**Bos taurus ENO1, Alpha-enolase**

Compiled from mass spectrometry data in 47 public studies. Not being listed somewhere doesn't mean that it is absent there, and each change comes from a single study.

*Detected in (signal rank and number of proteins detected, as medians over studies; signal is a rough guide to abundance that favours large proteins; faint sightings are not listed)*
- cumulus cells: no. 8 of 2100 (1 study)
- kidney: no. 13 of 5200 (1 study)
- arcuate nucleus: no. 12 of 4300 (1 study)
- vitreous humor: no. 8 of 1200 (1 study)
- corpus luteum: no. 11 of 1700 (1 study)
- endometrial epithelial cells: no. 11 of 1700 (1 study)
- granulosa cells: no. 24 of 4100 (1 study)
- myoblasts: no. 28 of 4800 (1 study)
- anterior pituitary: no. 29 of 3800 (1 study)
- submandibular gland: no. 36 of 3100 (1 study)
- sperm: no. 29 of 1700 (3 studies, 22 to 55)
- cerebral cortex: no. 25 of 1200 (1 study)
- testis: no. 59 of 4400 (1 study)
- milk somatic cells: no. 40 of 1500 (1 study)
- MDBK cells (Bos taurus with Caprine alphaherpesvirus 1): no. 73 of 3100 (1 study)
- MDBK cells: no. 74 of 3100 (1 study)
- rumen epithelium: no. 85 of 3000 (1 study)
- skeletal muscle: no. 38 of 580 (2 studies, 13 to 63)
- oocytes: no. 58 of 700 (2 studies, 10 to 100)
- longissimus thoracis muscle: no. 64 of 600 (1 study)
- embryo: no. 120 of 1700 (1 study)
- liver: no. 86 of 720 (1 study)
- rumen wall: no. 86 of 560 (1 study)
- blastocyst: no. 200 of 2200 (2 studies, 69 to 320)
- foodcrust: no. 72 of 230 (1 study)
- blood serum: no. 100 of 400 (1 study)
- 8-12 cell embryo: no. 200 of 1600 (1 study)
- milk (Bos mutus with Bos taurus): no. 110 of 410 (1 study)
- long bone: no. 54 of 90 (1 study)
- 4-6 cell embryo: no. 240 of 1600 (1 study)
- milk: no. 160 of 410 (2 studies, 94 to 230)
- cottage cheese (microbial community with Bos taurus): no. 360 of 700 (1 study)
- yogurt (microbial community with Bos taurus): no. 410 of 580 (1 study)
- Brie cheese (microbial community with Bos taurus): no. 820 of 1400 (1 study)

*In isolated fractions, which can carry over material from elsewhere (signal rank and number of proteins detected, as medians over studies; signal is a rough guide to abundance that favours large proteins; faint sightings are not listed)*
- BL20 cells, extracellular vesicles (Bos taurus with Theileria annulata): no. 6 of 810 (1 study)
- vitreous humor, extracellular vesicles: no. 8 of 970 (1 study)
- rod outer segments, membranes: no. 19 of 2900 (1 study)
- lens cortex, insoluble fraction: no. 17 of 1200 (1 study)
- lens cortex, soluble fraction: no. 19 of 710 (1 study)
- retinal rod outer segment discs, soluble fraction: no. 12 of 140 (1 study)
- articular cartilage, culture medium: no. 22 of 470 (1 study)
- retinal rod outer segment discs, membranes: no. 20 of 380 (1 study)
- uterine fluid, extracellular vesicles: no. 93 of 1600 (2 studies, 79 to 110)
- bone, guanidine HCl extract: no. 74 of 620 (1 study)
- liver, membranes: no. 110 of 1000 (1 study)
- bone, hydroxylamine extract: no. 84 of 410 (1 study)
- milk, extracellular vesicles: no. 94 of 500 (2 studies, 46 to 140)
- fetal bovine serum, small extracellular vesicles: no. 130 of 800 (1 study)
- seminal plasma, extracellular vesicles: no. 200 of 1800 (1 study)
- heart, mitochondria: no. 380 of 3500 (1 study)
- ovarian cortex, decellularized extracellular matrix: no. 300 of 1900 (1 study)
- blood serum, filter-retained particles: no. 250 of 1100 (1 study)
- ovarian medulla, decellularized extracellular matrix: no. 380 of 2200 (1 study)
- oviduct, decellularized extracellular matrix: no. 430 of 2500 (1 study)
- endometrium, decellularized extracellular matrix: no. 490 of 1900 (1 study)

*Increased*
- dexamethasone vs untreated, in culture medium of knee articular cartilage explants from 1-2-week-old calves: 1.5-fold (n=3)
- heat inactivation after EV depletion vs no heat inactivation, in small extracellular vesicles isolated by ultracentrifugation from foetal bovine serum: 3.2-fold (n=3)
- heat inactivation after EV depletion vs heat inactivation before EV depletion, in small extracellular vesicles isolated by ultracentrifugation from foetal bovine serum: 2.2-fold (n=3)

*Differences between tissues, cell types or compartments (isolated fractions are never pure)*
- outer cortex region 2 vs inner cortex, in insoluble fraction of lens cortex fiber cells from bovine lenses: 2.2-fold lower (n=4)